# A0A0D9R8P8 SAP domain-containing protein, Chlorocebus sabaeus

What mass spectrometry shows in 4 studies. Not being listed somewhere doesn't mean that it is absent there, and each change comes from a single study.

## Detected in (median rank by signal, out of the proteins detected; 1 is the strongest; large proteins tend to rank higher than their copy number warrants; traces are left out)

COS-7 cells	no. 380 of 7900 (1 study)
Vero E6 cells (Chlorocebus sabaeus with Severe acute respiratory syndrome coronavirus 2)	no. 1600 of 4400 (3 studies, 1400 to 1700)
Vero E6 cells	no. 1900 of 5100 (2 studies, 1600 to 2200)